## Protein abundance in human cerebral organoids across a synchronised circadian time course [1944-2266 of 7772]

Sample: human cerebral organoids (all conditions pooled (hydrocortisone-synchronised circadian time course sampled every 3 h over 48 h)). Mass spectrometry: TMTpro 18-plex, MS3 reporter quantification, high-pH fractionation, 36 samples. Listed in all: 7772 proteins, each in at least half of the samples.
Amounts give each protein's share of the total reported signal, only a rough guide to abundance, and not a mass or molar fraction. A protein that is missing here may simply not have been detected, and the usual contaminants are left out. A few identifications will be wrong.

RABGEF1 (Rab5 GDP/GTP exchange factor): 96 ppm; CYC1 (Cytochrome c1, heme protein, mitochondrial): 96 ppm; MVD (Diphosphomevalonate decarboxylase): 96 ppm; TBL2 (Transducin beta-like protein 2): 96 ppm; APPL1 (DCC-interacting protein 13-alpha): 96 ppm; TM9SF2 (Transmembrane 9 superfamily member 2): 96 ppm; RAB9A (Ras-related protein Rab-9A): 96 ppm; TNKS1BP1 (182 kDa tankyrase-1-binding protein): 96 ppm; COPS7A (COP9 signalosome complex subunit 7a): 96 ppm; AGPS (Alkyldihydroxyacetonephosphate synthase, peroxisomal): 95 ppm; PDE12 (2',5'-phosphodiesterase 12): 95 ppm; PON2 (Serum paraoxonase/arylesterase 2): 95 ppm; IK (Protein Red): 95 ppm; UNC45A (Protein unc-45 homolog A): 95 ppm; PREPL (Prolyl endopeptidase-like): 95 ppm; SPTLC1 (Serine palmitoyltransferase 1): 95 ppm; NUP62 (Nuclear pore glycoprotein p62): 95 ppm; ANKMY2 (Ankyrin repeat and MYND domain-containing protein 2): 95 ppm; ANKRD28 (Serine/threonine-protein phosphatase 6 regulatory ankyrin repeat subunit A): 95 ppm; DIS3L2 (DIS3-like exonuclease 2): 95 ppm; DDX18 (ATP-dependent RNA helicase DDX18): 95 ppm; NIF3L1 (NIF3-like protein 1): 95 ppm; SRR (Serine racemase): 95 ppm; PHF6 (PHD finger protein 6): 95 ppm; TMED9 (Transmembrane emp24 domain-containing protein 9): 95 ppm; SNRPC (U1 small nuclear ribonucleoprotein C): 94 ppm; DCXR (L-xylulose reductase): 94 ppm; TP53I3 (Quinone oxidoreductase PIG3): 94 ppm; SNTB1 (Beta-1-syntrophin): 94 ppm.
FKBP15 (FK506-binding protein 15): 94 ppm; THOC2 (THO complex subunit 2): 94 ppm; UTRN (Utrophin): 94 ppm; PITPNB (Phosphatidylinositol transfer protein beta isoform): 94 ppm; PPOX (Protoporphyrinogen oxidase): 94 ppm; NUP50 (Nuclear pore complex protein Nup50): 94 ppm; SCAMP3 (Secretory carrier-associated membrane protein 3): 94 ppm; MAGOHB (Protein mago nashi homolog 2): 94 ppm; POLR2L (DNA-directed RNA polymerases I, II, and III subunit RPABC5): 94 ppm; SHPK (Sedoheptulokinase): 94 ppm; SEH1L (Nucleoporin SEH1): 93 ppm; ABI2 (Abl interactor 2): 93 ppm; EDC3 (Enhancer of mRNA-decapping protein 3): 93 ppm; RBBP4 (Histone-binding protein RBBP4): 93 ppm; NUDT3 (Diphosphoinositol polyphosphate phosphohydrolase 1): 93 ppm; CROCC (Rootletin): 93 ppm; HECTD4 (Probable E3 ubiquitin-protein ligase HECTD4): 93 ppm; RER1 (Protein RER1): 93 ppm; CDK16 (Cyclin-dependent kinase 16): 93 ppm; TSNAX (Translin-associated protein X): 93 ppm; CSNK2B (Casein kinase II subunit beta): 93 ppm; TRIP12 (E3 ubiquitin-protein ligase TRIP12): 93 ppm; PGRMC1 (Membrane-associated progesterone receptor component 1): 93 ppm; GOLPH3 (Golgi phosphoprotein 3): 93 ppm; PRPF38B (Pre-mRNA-splicing factor 38B): 93 ppm; DCN (Decorin): 93 ppm; GALK1 (Galactokinase): 92 ppm; PPP4R2 (Serine/threonine-protein phosphatase 4 regulatory subunit 2): 92 ppm; WBP11 (WW domain-binding protein 11): 92 ppm.
MAGED2 (Melanoma-associated antigen D2): 92 ppm; SEC24D (Protein transport protein Sec24D): 92 ppm; IWS1 (Protein IWS1 homolog): 92 ppm; BRD2 (Bromodomain-containing protein 2): 92 ppm; SMC2 (Structural maintenance of chromosomes protein 2): 92 ppm; ITGA2 (Integrin alpha-2): 92 ppm; LCMT1 (Leucine carboxyl methyltransferase 1): 92 ppm; TIMM13 (Mitochondrial import inner membrane translocase subunit Tim13): 92 ppm; HDGFL2 (Hepatoma-derived growth factor-related protein 2): 91 ppm; OSBPL8 (Oxysterol-binding protein-related protein 8): 91 ppm; PRKACA (cAMP-dependent protein kinase catalytic subunit alpha): 91 ppm; PDCD11 (Protein RRP5 homolog): 91 ppm; JUP (Junction plakoglobin): 91 ppm; THOP1 (Thimet oligopeptidase): 91 ppm; TTYH3 (Protein tweety homolog 3): 91 ppm; ZNF207 (BUB3-interacting and GLEBS motif-containing protein ZNF207): 91 ppm; ATP2B1 (Plasma membrane calcium-transporting ATPase 1): 91 ppm; CHMP4A (Charged multivesicular body protein 4a): 91 ppm; NOC2L (Nucleolar complex protein 2 homolog): 91 ppm; FMNL2 (Formin-like protein 2): 91 ppm; CLTA (Clathrin light chain A): 90 ppm; BCR (Breakpoint cluster region protein): 90 ppm; ERGIC3 (Endoplasmic reticulum-Golgi intermediate compartment protein 3): 90 ppm; SLC27A1 (Long-chain fatty acid transport protein 1): 90 ppm; LANCL2 (LanC-like protein 2): 90 ppm; NT5DC1 (5'-nucleotidase domain-containing protein 1): 90 ppm; NECAP1 (Adaptin ear-binding coat-associated protein 1): 90 ppm; ABCF2 (ATP-binding cassette sub-family F member 2): 90 ppm; SDCBP (Syntenin-1): 90 ppm.
TERF2IP (Telomeric repeat-binding factor 2-interacting protein 1): 90 ppm; VIPAS39 (Spermatogenesis-defective protein 39 homolog): 90 ppm; PRELP (Prolargin): 90 ppm; CCDC134 (Coiled-coil domain-containing protein 134): 90 ppm; BCKDHA (2-oxoisovalerate dehydrogenase subunit alpha, mitochondrial): 90 ppm; AP3B2 (AP-3 complex subunit beta-2): 90 ppm; STXBP3 (Syntaxin-binding protein 3): 89 ppm; YBX1 (Y-box-binding protein 1): 89 ppm; RAB33A (Ras-related protein Rab-33A): 89 ppm; NCOA5 (Nuclear receptor coactivator 5): 89 ppm; ABR (Active breakpoint cluster region-related protein): 89 ppm; DHRS7 (Dehydrogenase/reductase SDR family member 7): 89 ppm; SEC24A (Protein transport protein Sec24A): 89 ppm; MTAP (S-methyl-5'-thioadenosine phosphorylase): 89 ppm; NUDCD2 (NudC domain-containing protein 2): 89 ppm; PACS1 (Phosphofurin acidic cluster sorting protein 1): 89 ppm; PPT1 (Palmitoyl-protein thioesterase 1): 89 ppm; PRRC2C (Protein PRRC2C): 89 ppm; NENF (Neudesin): 89 ppm; PRPSAP1 (Phosphoribosyl pyrophosphate synthase-associated protein 1): 89 ppm; EXOC6B (Exocyst complex component 6B): 89 ppm; MT-CO2 (Cytochrome c oxidase subunit 2): 89 ppm; CDK11B (Cyclin-dependent kinase 11B): 89 ppm; H2BC21/H2BC11 (Histone H2B type 2-E): 89 ppm; RAB39B (Ras-related protein Rab-39B): 89 ppm; ZC3H14 (Zinc finger CCCH domain-containing protein 14): 89 ppm; ASAH1 (Acid ceramidase): 88 ppm; DNAJC7 (DnaJ homolog subfamily C member 7): 88 ppm; SPAG9 (C-Jun-amino-terminal kinase-interacting protein 4): 88 ppm.
PAK3 (Serine/threonine-protein kinase PAK 3): 88 ppm; TAB1 (TGF-beta-activated kinase 1 and MAP3K7-binding protein 1): 88 ppm; CAMK1D (Calcium/calmodulin-dependent protein kinase type 1D): 88 ppm; LAMB2 (Laminin subunit beta-2): 88 ppm; ARFIP2 (Arfaptin-2): 88 ppm; CCDC6 (Coiled-coil domain-containing protein 6): 88 ppm; RNF40 (E3 ubiquitin-protein ligase BRE1B): 88 ppm; IDI1 (Isopentenyl-diphosphate Delta-isomerase 1): 88 ppm; PPP1R9B (Neurabin-2): 88 ppm; ZNF532 (Zinc finger protein 532): 88 ppm; NDNF (Protein NDNF): 88 ppm; ACSF2 (Medium-chain acyl-CoA ligase ACSF2, mitochondrial): 88 ppm; COL12A1 (Collagen alpha-1(XII) chain): 88 ppm; ATOX1 (Copper transport protein ATOX1): 88 ppm; CTBP2 (C-terminal-binding protein 2): 88 ppm; RUFY1 (RUN and FYVE domain-containing protein 1): 88 ppm; STX18 (Syntaxin-18): 88 ppm; AEBP1 (Adipocyte enhancer-binding protein 1): 88 ppm; ARHGAP1 (Rho GTPase-activating protein 1): 88 ppm; DTNA (Dystrobrevin alpha): 88 ppm; SEC62 (Translocation protein SEC62): 88 ppm; WNT8B (Protein Wnt-8b): 87 ppm; TSC22D1 (TSC22 domain family protein 1): 87 ppm; INS/INS-IGF2 (Insulin): 87 ppm; CCDC124 (Coiled-coil domain-containing protein 124): 87 ppm; NDUFA6 (NADH dehydrogenase [ubiquinone] 1 alpha subcomplex subunit 6): 87 ppm; HS1BP3 (HCLS1-binding protein 3): 87 ppm; NAGLU (Alpha-N-acetylglucosaminidase): 87 ppm; FKBP9 (Peptidyl-prolyl cis-trans isomerase FKBP9): 87 ppm.
SAP18 (Histone deacetylase complex subunit SAP18): 87 ppm; KIFBP (KIF-binding protein): 87 ppm; CYRIA (CYFIP-related Rac1 interactor A): 87 ppm; PCYT2 (Ethanolamine-phosphate cytidylyltransferase): 86 ppm; TERF2 (Telomeric repeat-binding factor 2): 86 ppm; SMARCA1 (SWI/SNF-related matrix-associated actin-dependent regulator of chromatin subfamily A member 1): 86 ppm; NUDT9 (ADP-ribose pyrophosphatase, mitochondrial): 86 ppm; VPS37B (Vacuolar protein sorting-associated protein 37B): 86 ppm; PPP4R3A (Serine/threonine-protein phosphatase 4 regulatory subunit 3A): 86 ppm; PEA15 (Astrocytic phosphoprotein PEA-15): 86 ppm; PIGT (GPI-anchor transamidase component PIGT): 86 ppm; PITHD1 (PITH domain-containing protein 1): 86 ppm; CYB5A (Cytochrome b5): 86 ppm; TPM1 (Tropomyosin alpha-1 chain): 86 ppm; ABCD3 (ATP-binding cassette sub-family D member 3): 86 ppm; COL4A1 (Collagen alpha-1(IV) chain): 86 ppm; DNAJC3 (DnaJ homolog subfamily C member 3): 86 ppm; MCM6 (DNA replication licensing factor MCM6): 85 ppm; TIA1 (Cytotoxic granule associated RNA binding protein TIA1): 85 ppm; GDAP1 (Ganglioside-induced differentiation-associated protein 1): 85 ppm; SMARCA2 (SWI/SNF-related matrix-associated actin-dependent regulator of chromatin subfamily A member 2): 85 ppm; CRB2 (Protein crumbs homolog 2): 85 ppm; HBS1L (HBS1-like protein): 85 ppm; PPIG (Peptidyl-prolyl cis-trans isomerase G): 85 ppm; PPFIA3 (Liprin-alpha-3): 85 ppm; BCAM (Basal cell adhesion molecule): 85 ppm; ASRGL1 (Isoaspartyl peptidase/L-asparaginase): 85 ppm; PPA2 (Inorganic pyrophosphatase 2, mitochondrial): 85 ppm; PNPT1 (Polyribonucleotide nucleotidyltransferase 1, mitochondrial): 84 ppm.
PSMB7 (Proteasome subunit beta type-7): 84 ppm; CDKN2AIP (CDKN2A-interacting protein): 84 ppm; GLRX5 (Glutaredoxin-related protein 5, mitochondrial): 84 ppm; FLII (Protein flightless-1 homolog): 84 ppm; EIF2B3 (Translation initiation factor eIF2B subunit gamma): 84 ppm; GTPBP4 (GTP-binding protein 4): 84 ppm; CHORDC1 (Cysteine and histidine-rich domain-containing protein 1): 84 ppm; PICALM (Phosphatidylinositol-binding clathrin assembly protein): 84 ppm; SRP19 (Signal recognition particle 19 kDa protein): 84 ppm; DNPH1 (5-hydroxymethyl-dUMP N-hydrolase): 84 ppm; GCDH (Glutaryl-CoA dehydrogenase, mitochondrial): 83 ppm; SON (Protein SON): 83 ppm; ILK (Scaffold protein ILK): 83 ppm; GTF3C4 (General transcription factor 3C polypeptide 4): 83 ppm; DIS3 (Exosome complex exonuclease RRP44): 83 ppm; LYN (Tyrosine-protein kinase Lyn): 83 ppm; EIF3H (Eukaryotic translation initiation factor 3 subunit H): 83 ppm; APP (Amyloid-beta precursor protein): 83 ppm; TBC1D9B (TBC1 domain family member 9B): 83 ppm; CDO1 (Cysteine dioxygenase type 1): 83 ppm; AASS (Alpha-aminoadipic semialdehyde synthase, mitochondrial): 83 ppm; SCYL2 (SCY1-like protein 2): 83 ppm; ATXN2 (Ataxin-2): 83 ppm; KHDRBS1 (KH domain-containing, RNA-binding, signal transduction-associated protein 1): 83 ppm; PPIF (Peptidyl-prolyl cis-trans isomerase F, mitochondrial): 82 ppm; CACNA2D2 (Voltage-dependent calcium channel subunit alpha-2/delta-2): 82 ppm; EXOSC4 (Exosome complex component RRP41): 82 ppm; TEX264 (Testis-expressed protein 264): 82 ppm; CCDC93 (Coiled-coil domain-containing protein 93): 82 ppm.
FOXK1 (Forkhead box protein K1): 82 ppm; PLXNB1 (Plexin-B1): 82 ppm; DNAJC11 (DnaJ homolog subfamily C member 11): 82 ppm; GLS (Glutaminase kidney isoform, mitochondrial): 82 ppm; SYMPK (Symplekin): 82 ppm; SRCIN1 (SRC kinase signaling inhibitor 1): 81 ppm; MAPK3 (Mitogen-activated protein kinase 3): 81 ppm; AGPAT3 (1-acyl-sn-glycerol-3-phosphate acyltransferase gamma): 81 ppm; GAPVD1 (GTPase-activating protein and VPS9 domain-containing protein 1): 81 ppm; DIP2B (Disco-interacting protein 2 homolog B): 81 ppm; KIDINS220 (Kinase D-interacting substrate of 220 kDa): 81 ppm; GM2A (Ganglioside GM2 activator): 81 ppm; C12orf57 (Protein C10): 81 ppm; FERMT2 (Fermitin family homolog 2): 81 ppm; TBL3 (Transducin beta-like protein 3): 81 ppm; PRXL2B (Prostamide/prostaglandin F synthase): 81 ppm; MRTO4 (mRNA turnover protein 4 homolog): 81 ppm; GOLIM4 (Golgi integral membrane protein 4): 81 ppm; ELAVL3 (ELAV-like protein 3): 81 ppm; DLG1 (Disks large homolog 1): 81 ppm; BCKDHB (2-oxoisovalerate dehydrogenase subunit beta, mitochondrial): 81 ppm; TECR (Very-long-chain enoyl-CoA reductase): 81 ppm; IGSF8 (Immunoglobulin superfamily member 8): 81 ppm; FN1 (Fibronectin): 80 ppm; AGPAT1 (1-acyl-sn-glycerol-3-phosphate acyltransferase alpha): 80 ppm; BRSK1 (Serine/threonine-protein kinase BRSK1): 80 ppm; CGGBP1 (CGG triplet repeat-binding protein 1): 80 ppm; SLC44A2 (Choline transporter-like protein 2): 80 ppm; TRAPPC3 (Trafficking protein particle complex subunit 3): 80 ppm.
NIPBL (Nipped-B-like protein): 80 ppm; PPP1R8 (Nuclear inhibitor of protein phosphatase 1): 80 ppm; RAD21 (Double-strand-break repair protein rad21 homolog): 80 ppm; MAPK4 (Mitogen-activated protein kinase 4): 80 ppm; PMVK (Phosphomevalonate kinase): 80 ppm; NDUFS5 (NADH dehydrogenase [ubiquinone] iron-sulfur protein 5): 80 ppm; POGZ (Pogo transposable element with ZNF domain): 80 ppm; MTX2 (Metaxin-2): 80 ppm; COLGALT1 (Procollagen galactosyltransferase 1): 80 ppm; NARS2 (Asparaginyl-tRNA synthetase): 80 ppm; TBL1XR1 (F-box-like/WD repeat-containing protein TBL1XR1): 80 ppm; MMS19 (MMS19 nucleotide excision repair protein homolog): 80 ppm; CASP3 (Caspase-3): 80 ppm; DST (Dystonin): 79 ppm; GDAP1L1 (Ganglioside-induced differentiation-associated protein 1-like 1): 79 ppm; LARP7 (La-related protein 7): 79 ppm; TAGLN (Transgelin): 79 ppm; MAGED4 (Melanoma-associated antigen D4): 79 ppm; SMARCC1 (SWI/SNF complex subunit SMARCC1): 79 ppm; MSI2 (RNA-binding protein Musashi homolog 2): 79 ppm; STUB1 (E3 ubiquitin-protein ligase CHIP): 79 ppm; FTO (Alpha-ketoglutarate-dependent dioxygenase FTO): 79 ppm; HMGCL (Hydroxymethylglutaryl-CoA lyase, mitochondrial): 79 ppm; NDUFA7 (NADH dehydrogenase [ubiquinone] 1 alpha subcomplex subunit 7): 79 ppm; ANK3 (Ankyrin-3): 79 ppm; ABCB7 (Iron-sulfur clusters transporter ABCB7, mitochondrial): 79 ppm; LPL (Lipoprotein lipase): 78 ppm; ITGAV (Integrin alpha-V): 78 ppm; GFM1 (Elongation factor G, mitochondrial): 78 ppm.
PDK1 ([Pyruvate dehydrogenase (acetyl-transferring)] kinase isozyme 1, mitochondrial): 78 ppm; GPM6B (Neuronal membrane glycoprotein M6-b): 78 ppm; PCBP2 (Poly(rC)-binding protein 2): 78 ppm; PITRM1 (Presequence protease, mitochondrial): 78 ppm; CPVL (Probable serine carboxypeptidase CPVL): 78 ppm; DHX36 (ATP-dependent DNA/RNA helicase DHX36): 78 ppm; HAGH (Hydroxyacylglutathione hydrolase, mitochondrial): 78 ppm; HIP1R (Huntingtin-interacting protein 1-related protein): 78 ppm; SEC61A1 (Protein transport protein Sec61 subunit alpha isoform 1): 78 ppm; HAPLN1 (Hyaluronan and proteoglycan link protein 1): 78 ppm; ATRX (Transcriptional regulator ATRX): 78 ppm; PDGFRB (Platelet-derived growth factor receptor beta): 78 ppm; LRCH2 (Leucine-rich repeat and calponin homology domain-containing protein 2): 78 ppm; RBBP9 (Serine hydrolase RBBP9): 78 ppm; NEDD8 (Ubiquitin-like protein NEDD8): 78 ppm; PALS1 (Protein PALS1): 78 ppm; ARPC5L (Actin-related protein 2/3 complex subunit 5-like protein): 78 ppm; PBDC1 (Protein PBDC1): 77 ppm; PEX14 (Peroxisomal membrane protein PEX14): 77 ppm; MACROD1 (ADP-ribose glycohydrolase MACROD1): 77 ppm; CAMK4 (Calcium/calmodulin-dependent protein kinase type IV): 77 ppm; CAMSAP2 (Calmodulin-regulated spectrin-associated protein 2): 77 ppm; POLR1C (DNA-directed RNA polymerases I and III subunit RPAC1): 77 ppm; ACAD9 (Complex I assembly factor ACAD9, mitochondrial): 77 ppm; NAPRT (Nicotinate phosphoribosyltransferase): 77 ppm; KYAT1 (Kynurenine--oxoglutarate transaminase 1): 77 ppm; TMEM68 (DGAT1/2-independent enzyme synthesizing storage lipids): 77 ppm; SYP (Synaptophysin): 77 ppm; ARFGAP3 (ADP-ribosylation factor GTPase-activating protein 3): 77 ppm.
IGFBP2 (Insulin-like growth factor-binding protein 2): 77 ppm; APOO (MICOS complex subunit MIC26): 76 ppm; ATP2B3 (Plasma membrane calcium-transporting ATPase 3): 76 ppm; TP53I11 (Tumor protein p53-inducible protein 11): 76 ppm; HDHD5 (Haloacid dehalogenase-like hydrolase domain-containing 5): 76 ppm; OPCML (Opioid-binding protein/cell adhesion molecule): 76 ppm; CPXM1 (Probable carboxypeptidase X1): 76 ppm; PPP1R12A (Protein phosphatase 1 regulatory subunit 12A): 76 ppm; ALCAM (CD166 antigen): 76 ppm; ACOT8 (Acyl-coenzyme A thioesterase 8): 76 ppm; RAB39A (Ras-related protein Rab-39A): 76 ppm; TM9SF3 (Transmembrane 9 superfamily member 3): 76 ppm; LARS2 (Leucine--tRNA ligase, mitochondrial): 76 ppm; NTM (Neurotrimin): 76 ppm; ABHD6 (Monoacylglycerol lipase ABHD6): 76 ppm; PRPF31 (U4/U6 small nuclear ribonucleoprotein Prp31): 76 ppm; SH3GL2 (Endophilin-A1): 75 ppm; SELENOH (Selenoprotein H): 75 ppm; GNA13 (Guanine nucleotide-binding protein subunit alpha-13): 75 ppm; ACADSB (Short/branched chain specific acyl-CoA dehydrogenase, mitochondrial): 75 ppm; PRKAR1A (cAMP-dependent protein kinase type I-alpha regulatory subunit): 75 ppm; LIMA1 (LIM domain and actin-binding protein 1): 75 ppm; TMEM230 (Transmembrane protein 230): 75 ppm; UBQLN4 (Ubiquilin-4): 75 ppm; PCM1 (Pericentriolar material 1 protein): 75 ppm; NRXN2 (Neurexin-2): 75 ppm; GCSH (Glycine cleavage system H protein, mitochondrial): 75 ppm; CYFIP1 (Cytoplasmic FMR1-interacting protein 1): 74 ppm; MAOB (Amine oxidase [flavin-containing] B): 74 ppm.
MCCC2 (Methylcrotonoyl-CoA carboxylase beta chain, mitochondrial): 74 ppm; VGF (Neurosecretory protein VGF): 74 ppm; PIP4P1 (Type 1 phosphatidylinositol 4,5-bisphosphate 4-phosphatase): 74 ppm; TARS2 (Threonine--tRNA ligase, mitochondrial): 74 ppm.